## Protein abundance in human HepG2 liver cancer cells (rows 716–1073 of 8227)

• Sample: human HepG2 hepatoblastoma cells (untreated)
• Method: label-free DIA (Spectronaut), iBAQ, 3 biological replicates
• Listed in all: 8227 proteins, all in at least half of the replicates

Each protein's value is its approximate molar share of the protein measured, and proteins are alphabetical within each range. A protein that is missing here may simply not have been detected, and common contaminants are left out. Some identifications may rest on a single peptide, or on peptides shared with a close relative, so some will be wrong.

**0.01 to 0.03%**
• ABCE1, ATP-binding cassette sub-family E member 1
• ABCF1, ATP-binding cassette sub-family F member 1
• ABHD14B, Putative protein-lysine deacylase ABHD14B
• ACAA1, 3-ketoacyl-CoA thiolase, peroxisomal
• ACADVL, Very long-chain specific acyl-CoA dehydrogenase, mitochondrial
• ACOT13, Acyl-coenzyme A thioesterase 13
• ACOT7, Cytosolic acyl coenzyme A thioester hydrolase
• ACOX1, Peroxisomal acyl-coenzyme A oxidase 1
• ACSL3, Fatty acid CoA ligase Acsl3
• ACSL4, Long-chain-fatty-acid--CoA ligase 4
• ACSS3, Acyl-CoA synthetase short-chain family member 3, mitochondrial
• ADI1, Acireductone dioxygenase
• ADSL, Adenylosuccinate lyase
• AFAP1, Actin filament-associated protein 1
• AIMP2, Aminoacyl tRNA synthase complex-interacting multifunctional protein 2
• AK1, Adenylate kinase isoenzyme 1
• AKR1C3, Aldo-keto reductase family 1 member C3
• AKR7A2, Aflatoxin B1 aldehyde reductase member 2
• ALDH6A1, Methylmalonate-semialdehyde/malonate-semialdehyde dehydrogenase [acylating], mitochondrial
• ANP32E, Acidic leucine-rich nuclear phosphoprotein 32 family member E
• ANXA11, Annexin A11
• ANXA3, Annexin A3
• ANXA7, Annexin A7
• AP1M1, AP-1 complex subunit mu-1
• APEH, Acylamino-acid-releasing enzyme
• API5, Apoptosis inhibitor 5
• APOE, Apolipoprotein E
• ARL1, ADP-ribosylation factor-like protein 1
• ARPC1B, Actin-related protein 2/3 complex subunit 1B
• ARPC2, Actin-related protein 2/3 complex subunit 2
• ARPC5, Actin-related protein 2/3 complex subunit 5
• ASNS, Asparagine synthetase [glutamine-hydrolyzing]
• ASPH, Aspartyl/asparaginyl beta-hydroxylase
• ASS1, Argininosuccinate synthase
• ATAD3A, ATPase family AAA domain-containing protein 3A
• ATP2A2, Sarcoplasmic/endoplasmic reticulum calcium ATPase 2
• ATP5MJ, ATP synthase F(0) complex subunit j, mitochondrial
• ATP6V1A, V-type proton ATPase catalytic subunit A
• ATXN2L, Ataxin-2-like protein
• BANF1, Barrier-to-autointegration factor
• BCAP31, B-cell receptor-associated protein 31
• BCCIP, BRCA2 and CDKN1A-interacting protein
• BLVRB, Flavin reductase (NADPH)
• BOP1, Ribosome biogenesis protein BOP1
• BTF3, Transcription factor BTF3
• BTF3L4, Transcription factor BTF3 homolog 4
• BZW1, eIF5-mimic protein 2
• C3, Complement C3
• CALD1, Caldesmon
• CAND1, Cullin-associated NEDD8-dissociated protein 1
• CAPNS1, Calpain small subunit 1
• CAPZA2, F-actin-capping protein subunit alpha-2
• CBR1, Carbonyl reductase [NADPH] 1
• CHCHD2, Coiled-coil-helix-coiled-coil-helix domain-containing protein 2
• CHLSN, Protein cholesin
• CHORDC1, Cysteine and histidine-rich domain-containing protein 1
• CHTF18, Chromosome transmission fidelity protein 18 homolog
• CIRBP, Cold-inducible RNA-binding protein
• CISD2, CDGSH iron-sulfur domain-containing protein 2
• CLIC4, Chloride intracellular channel protein 4
• CMC1, COX assembly mitochondrial protein homolog
• CNEP1R1, Nuclear envelope phosphatase-regulatory subunit 1
• CNPY2, Protein canopy homolog 2
• COPB1, Coatomer subunit beta
• COPB2, Coatomer subunit beta'
• COPE, Coatomer subunit epsilon
• COPG1, Coatomer subunit gamma-1
• COQ6, Ubiquinone biosynthesis monooxygenase COQ6, mitochondrial
• CORO1B, Coronin-1B
• CPLX2, Complexin-2
• CREB1, Cyclic AMP-responsive element-binding protein 1
• CRKL, Crk-like protein
• CSNK2B, Casein kinase II subunit beta
• CTNNBIP1, Beta-catenin-interacting protein 1
• CTSA, Lysosomal protective protein
• CYB5A, Cytochrome b5
• CYC1, Cytochrome c1, heme protein, mitochondrial
• DBI, Acyl-CoA-binding protein
• DCUN1D5, DCN1-like protein 5
• DDAH1, N(G),N(G)-dimethylarginine dimethylaminohydrolase 1
• DDX19A, ATP-dependent RNA helicase DDX19A
• DECR1, 2,4-dienoyl-CoA reductase [(3E)-enoyl-CoA-producing], mitochondrial
• DEK, Protein DEK
• DKC1, H/ACA ribonucleoprotein complex subunit DKC1
• DLAT, Dihydrolipoyllysine-residue acetyltransferase component of pyruvate dehydrogenase complex, mitochondrial
• DNAJA1, DnaJ homolog subfamily A member 1
• DNAJB11, DnaJ homolog subfamily B member 11
• DNAJC8, DnaJ homolog subfamily C member 8
• DNAJC9, DnaJ homolog subfamily C member 9
• DNM1L, Dynamin-1-like protein
• DPP3, Dipeptidyl peptidase 3
• DRG1, Developmentally-regulated GTP-binding protein 1
• DTYMK, Thymidylate kinase
• DUSP9, Dual specificity protein phosphatase 9
• DYNC1H1, Cytoplasmic dynein 1 heavy chain 1
• EBNA1BP2, Probable rRNA-processing protein EBP2
• ECI2, Enoyl-CoA delta isomerase 2
• EEF1E1, Eukaryotic translation elongation factor 1 epsilon-1
• EIF1AX, Eukaryotic translation initiation factor 1A, X-chromosomal
• EIF3D, Eukaryotic translation initiation factor 3 subunit D
• EIF3E, Eukaryotic translation initiation factor 3 subunit E
• EIF3H, Eukaryotic translation initiation factor 3 subunit H
• EIF3J, Eukaryotic translation initiation factor 3 subunit J
• EIF3K, Eukaryotic translation initiation factor 3 subunit K
• EIF3L, Eukaryotic translation initiation factor 3 subunit L
• EIF3M, Eukaryotic translation initiation factor 3 subunit M
• EIF4A2, Eukaryotic initiation factor 4A-II
• EIF4G1, Eukaryotic translation initiation factor 4 gamma 1
• EIF5, Eukaryotic translation initiation factor 5
• ELOC, Elongin-C
• EMG1, Ribosomal RNA small subunit methyltransferase NEP1
• EPRS1, Bifunctional glutamate/proline--tRNA ligase
• ERLIN2, Erlin-2
• ERO1A, ERO1-like protein alpha
• ERP44, Endoplasmic reticulum resident protein 44
• ESYT1, Extended synaptotagmin-1
• ETF1, Eukaryotic peptide chain release factor subunit 1
• ETHE1, Persulfide dioxygenase ETHE1, mitochondrial
• FAH, Fumarylacetoacetase
• FAM110D, Protein FAM110D
• FARSA, Phenylalanine--tRNA ligase alpha subunit
• FARSB, Phenylalanine--tRNA ligase beta subunit
• FDPS, Farnesyl pyrophosphate synthase
• FKBP2, Peptidyl-prolyl cis-trans isomerase FKBP2
• G3BP2, Ras GTPase-activating protein-binding protein 2
• GALK1, Galactokinase
• GAMT, Guanidinoacetate N-methyltransferase
• GEMIN2, Gem-associated protein 2
• GLS, Glutaminase kidney isoform, mitochondrial
• GMPR2, GMP reductase 2
• GMPS, GMP synthase [glutamine-hydrolyzing]
• GNB2, Guanine nucleotide-binding protein G(I)/G(S)/G(T) subunit beta-2
• GNPDA1, Glucosamine-6-phosphate deaminase 1
• GNPDA2, Glucosamine-6-phosphate deaminase 2
• GNPNAT1, Glucosamine 6-phosphate N-acetyltransferase
• GORASP2, Golgi reassembly-stacking protein 2
• GPT2, Alanine aminotransferase 2
• GRB2, Growth factor receptor-bound protein 2
• GRPEL1, GrpE protein homolog 1, mitochondrial
• GSPT1, Eukaryotic peptide chain release factor GTP-binding subunit ERF3A
• GSTK1, Glutathione S-transferase kappa 1
• GSTT1, Glutathione S-transferase theta-1
• GTPBP4, GTP-binding protein 4
• HACD3, Very-long-chain (3R)-3-hydroxyacyl-CoA dehydratase 3
• HARS1, Histidine--tRNA ligase, cytoplasmic
• HAUS4, HAUS augmin-like complex subunit 4
• HERC4, Probable E3 ubiquitin-protein ligase HERC4
• HM13, Signal peptide peptidase
• HMGCS1, Hydroxymethylglutaryl-CoA synthase, cytoplasmic
• HNMT, Histamine N-methyltransferase
• HNRNPUL2, Heterogeneous nuclear ribonucleoprotein U-like protein 2
• HP1BP3, Heterochromatin protein 1-binding protein 3
• HPD, 4-hydroxyphenylpyruvate dioxygenase
• HPRT1, Hypoxanthine-guanine phosphoribosyltransferase
• HSD17B12, Very-long-chain 3-oxoacyl-CoA reductase
• HSDL2, Hydroxysteroid dehydrogenase-like protein 2
• IARS1, Isoleucine--tRNA ligase, cytoplasmic
• IARS2, Isoleucine--tRNA ligase, mitochondrial
• IDH3A, Isocitrate dehydrogenase [NAD] subunit alpha, mitochondrial
• IGF2BP2, Insulin-like growth factor 2 mRNA-binding protein 2
• IPO4, Importin-4
• IPO5, Importin-5
• ISOC1, Isochorismatase domain-containing protein 1
• ITPA, Inosine triphosphate pyrophosphatase
• KGD4, Alpha-ketoglutarate dehydrogenase component 4
• KIF5B, Kinesin-1 heavy chain
• KPNA2, Importin subunit alpha-1
• KRAS, GTPase KRas
• LGALS3, Galectin-3
• LLPH, Protein LLP homolog
• LSM4, U6 snRNA-associated Sm-like protein LSm4
• LSM6, U6 snRNA-associated Sm-like protein LSm6
• LTA4H, Leukotriene A-4 hydrolase
• MAGI3, Membrane-associated guanylate kinase, WW and PDZ domain-containing protein 3
• MAGOHB, Protein mago nashi homolog 2
• MARS1, Methionine--tRNA ligase, cytoplasmic
• MAT1A, S-adenosylmethionine synthase isoform type-1
• MCCC2, Methylcrotonoyl-CoA carboxylase beta chain, mitochondrial
• MCM3, DNA replication licensing factor MCM3
• MCM5, DNA replication licensing factor MCM5
• MCTS1, Malignant T-cell-amplified sequence 1
• MESD, LRP chaperone MESD
• MLEC, Malectin
• MPDU1, Mannose-P-dolichol utilization defect 1 protein
• MRPL11, Large ribosomal subunit protein uL11m
• MRPL13, Large ribosomal subunit protein uL13m
• MRPL15, Large ribosomal subunit protein uL15m
• MRPL17, Large ribosomal subunit protein bL17m
• MRPL41, Large ribosomal subunit protein mL41
• MRPL58, Large ribosomal subunit protein mL62
• MRPS23, Small ribosomal subunit protein mS23
• MRPS28, Small ribosomal subunit protein bS1m
• MRPS7, Small ribosomal subunit protein uS7m
• MRTO4, mRNA turnover protein 4 homolog
• MTAP, S-methyl-5'-thioadenosine phosphorylase
• MYG1, MYG1 exonuclease
• MYH9, Myosin-9
• MYL6, Myosin light polypeptide 6
• NASP, Nuclear autoantigenic sperm protein
• NDUFA12, NADH dehydrogenase [ubiquinone] 1 alpha subcomplex subunit 12
• NDUFA2, NADH dehydrogenase [ubiquinone] 1 alpha subcomplex subunit 2
• NDUFA5, NADH dehydrogenase [ubiquinone] 1 alpha subcomplex subunit 5
• NDUFA6, NADH dehydrogenase [ubiquinone] 1 alpha subcomplex subunit 6
• NDUFA9, NADH dehydrogenase [ubiquinone] 1 alpha subcomplex subunit 9, mitochondrial
• NDUFAF2, NADH dehydrogenase [ubiquinone] 1 alpha subcomplex assembly factor 2
• NDUFB9, NADH dehydrogenase [ubiquinone] 1 beta subcomplex subunit 9
• NDUFS1, NADH-ubiquinone oxidoreductase 75 kDa subunit, mitochondrial
• NDUFS2, NADH dehydrogenase [ubiquinone] iron-sulfur protein 2, mitochondrial
• NDUFS5, NADH dehydrogenase [ubiquinone] iron-sulfur protein 5
• NDUFV1, NADH dehydrogenase [ubiquinone] flavoprotein 1, mitochondrial
• NIFK, MKI67 FHA domain-interacting nucleolar phosphoprotein
• NMT1, Glycylpeptide N-tetradecanoyltransferase 1
• NOL7, U3 small nucleolar RNA-associated protein NOL7
• NOP10, H/ACA ribonucleoprotein complex subunit 3
• NOP2, 28S rRNA (cytosine(4447)-C(5))-methyltransferase
• NOP58, Nucleolar protein 58
• NPC2, NPC intracellular cholesterol transporter 2
• NPM3, Nucleoplasmin-3
• NSF, Vesicle-fusing ATPase
• NSFL1C, NSFL1 cofactor p47
• NUDCD1, NudC domain-containing protein 1
• OCIAD1, OCIA domain-containing protein 1
• OSTC, Oligosaccharyltransferase complex subunit OSTC
• PABPC4, Polyadenylate-binding protein 4
• PAK2, Serine/threonine-protein kinase PAK 2
• PAPSS1, Bifunctional 3'-phosphoadenosine 5'-phosphosulfate synthase 1
• PC, Pyruvate carboxylase, mitochondrial
• PCNP, PEST proteolytic signal-containing nuclear protein
• PCYOX1, Prenylcysteine oxidase 1
• PCYT2, Ethanolamine-phosphate cytidylyltransferase
• PDCD6IP, Programmed cell death 6-interacting protein
• PDXDC1, Pyridoxal-dependent decarboxylase domain-containing protein 1
• PECR, Peroxisomal trans-2-enoyl-CoA reductase
• PEG10, Retrotransposon-derived protein PEG10
• PEPD, Xaa-Pro dipeptidase
• PFDN2, Prefoldin subunit 2
• PFDN6, Prefoldin subunit 6
• PFKL, ATP-dependent 6-phosphofructokinase, liver type
• PFN2, Profilin-2
• PGAM5, Serine/threonine-protein phosphatase PGAM5, mitochondrial
• PGM1, Phosphoglucomutase-1
• PGM3, Phosphoacetylglucosamine mutase
• PGRMC2, Membrane-associated progesterone receptor component 2
• PLIN2, Perilipin-2
• PLPBP, Pyridoxal phosphate homeostasis protein
• PMM2, Phosphomannomutase 2
• PNN, Pinin
• PPM1G, Protein phosphatase 1G
• PPP1CA, Serine/threonine-protein phosphatase PP1-alpha catalytic subunit
• PPP1CC, Serine/threonine-protein phosphatase PP1-gamma catalytic subunit
• PRKAR1A, cAMP-dependent protein kinase type I-alpha regulatory subunit
• PRKDC, DNA-dependent protein kinase catalytic subunit
• PRXL2A, Peroxiredoxin-like 2A
• PSMD1, 26S proteasome non-ATPase regulatory subunit 1
• PSMD12, 26S proteasome non-ATPase regulatory subunit 12
• PSMD13, 26S proteasome non-ATPase regulatory subunit 13
• PSMD4, 26S proteasome non-ATPase regulatory subunit 4
• PSMD6, 26S proteasome non-ATPase regulatory subunit 6
• PSMD8, 26S proteasome non-ATPase regulatory subunit 8
• PSPC1, Paraspeckle component 1
• PTRH2, Peptidyl-tRNA hydrolase 2, mitochondrial
• PYCR2, Pyrroline-5-carboxylate reductase 2
• PYGB, Glycogen phosphorylase, brain form
• PYGL, Glycogen phosphorylase, liver form
• RAB14, Ras-related protein Rab-14
• RAB1A, Ras-related protein Rab-1A
• RAB2A, Ras-related protein Rab-2A
• RANGAP1, Ran GTPase-activating protein 1
• RBBP9, Serine hydrolase RBBP9
• RBM3, RNA-binding protein 3
• RBM39, RNA-binding protein 39
• RBM4B, RNA-binding protein 4B
• RBM8A, RNA-binding protein 8A
• RCC2, Protein RCC2
• REEP5, Receptor expression-enhancing protein 5
• RNH1, Ribonuclease inhibitor
• RPL37A, Large ribosomal subunit protein eL43
• RPRD1B, Regulation of nuclear pre-mRNA domain-containing protein 1B
• RSU1, Ras suppressor protein 1
• RTRAF, RNA transcription, translation and transport factor protein
• SAE1, SUMO-activating enzyme subunit 1
• SAP18, Histone deacetylase complex subunit SAP18
• SARS1, Serine--tRNA ligase, cytoplasmic
• SCCPDH, Saccharopine dehydrogenase-like oxidoreductase
• SCFD1, Sec1 family domain-containing protein 1
• SDHA, Succinate dehydrogenase [ubiquinone] flavoprotein subunit, mitochondrial
• SEC11A, Signal peptidase complex catalytic subunit SEC11A
• SEC61B, Protein transport protein Sec61 subunit beta
• SEPTIN11, Septin-11
• SERPINB1, Leukocyte elastase inhibitor
• SF3A1, Splicing factor 3A subunit 1
• SF3A3, Splicing factor 3A subunit 3
• SF3B1, Splicing factor 3B subunit 1
• SH3GL1, Endophilin-A2
• SKP1, S-phase kinase-associated protein 1
• SLC1A5, Neutral amino acid transporter B(0)
• SLC25A10, Mitochondrial dicarboxylate carrier
• SLC25A11, Mitochondrial 2-oxoglutarate/malate carrier protein
• SLC25A13, Electrogenic aspartate/glutamate antiporter SLC25A13, mitochondrial
• SLC25A4, ADP/ATP translocase 1
• SLC25A6, ADP/ATP translocase 3
• SNRNP200, U5 small nuclear ribonucleoprotein 200 kDa helicase
• SNRPC, U1 small nuclear ribonucleoprotein C
• SNTB1, Beta-1-syntrophin
• SNX3, Sorting nexin-3
• SPCS1, Signal peptidase complex subunit 1
• SPCS2, Signal peptidase complex subunit 2
• SRPRB, Signal recognition particle receptor subunit beta
• SRSF11, Serine/arginine-rich splicing factor 11
• SSR3, Translocon-associated protein subunit gamma
• STAU1, Double-stranded RNA-binding protein Staufen homolog 1
• STRAP, Serine-threonine kinase receptor-associated protein
• STT3A, Dolichyl-diphosphooligosaccharide--protein glycosyltransferase subunit STT3A
• SUCLG1, Succinate--CoA ligase [ADP/GDP-forming] subunit alpha, mitochondrial
• SUCLG2, Succinate--CoA ligase [GDP-forming] subunit beta, mitochondrial
• SUGT1, Protein SGT1 homolog
• SUMO1, Small ubiquitin-related modifier 1
• SUPT16H, FACT complex subunit SPT16
• TARS1, Threonine--tRNA ligase 1, cytoplasmic
• TFRC, Transferrin receptor protein 1
• THRAP3, Thyroid hormone receptor-associated protein 3
• TIA1, Cytotoxic granule associated RNA binding protein TIA1
• TLN1, Talin-1
• TM9SF4, Transmembrane 9 superfamily member 4
• TMCO1, Calcium load-activated calcium channel
• TMED2, Transmembrane emp24 domain-containing protein 2
• TMED5, Transmembrane emp24 domain-containing protein 5
• TMEM258, Dolichyl-diphosphooligosaccharide--protein glycosyltransferase subunit TMEM258
• TMSB10, Thymosin beta-10
• TMX1, Thioredoxin-related transmembrane protein 1
• TOMM34, Mitochondrial import receptor subunit TOM34
• TOMM40, Mitochondrial import receptor subunit TOM40 homolog
• TOMM70, Mitochondrial import receptor subunit TOM70
• TPM3, Tropomyosin alpha-3 chain
• TRMT112, Multifunctional methyltransferase subunit TRM112-like protein
• TWF2, Twinfilin-2
• U2SURP, U2 snRNP-associated SURP motif-containing protein
• UBA2, SUMO-activating enzyme subunit 2
• UBE2K, Ubiquitin-conjugating enzyme E2 K
• UBE2M, NEDD8-conjugating enzyme Ubc12
• UFD1, Ubiquitin recognition factor in ER-associated degradation protein 1
• UGGT1, UDP-glucose:glycoprotein glucosyltransferase 1
• UMPS, Uridine 5'-monophosphate synthase
• UQCR10, Cytochrome b-c1 complex subunit 9
• UQCRB, Cytochrome b-c1 complex subunit 7
• UQCRQ, Cytochrome b-c1 complex subunit 8
• UROD, Uroporphyrinogen decarboxylase
• USO1, General vesicular transport factor p115
• USP14, Ubiquitin carboxyl-terminal hydrolase 14
• USP5, Ubiquitin carboxyl-terminal hydrolase 5
• USP7, Ubiquitin carboxyl-terminal hydrolase 7
• UTP18, U3 small nucleolar RNA-associated protein 18 homolog
• VAPB, Vesicle-associated membrane protein-associated protein B/C
• VCL, Vinculin
• VPS26A, Vacuolar protein sorting-associated protein 26A
• WARS1, Tryptophan--tRNA ligase, cytoplasmic
• XRN2, 5'-3' exoribonuclease 2
• ZYX, Zyxin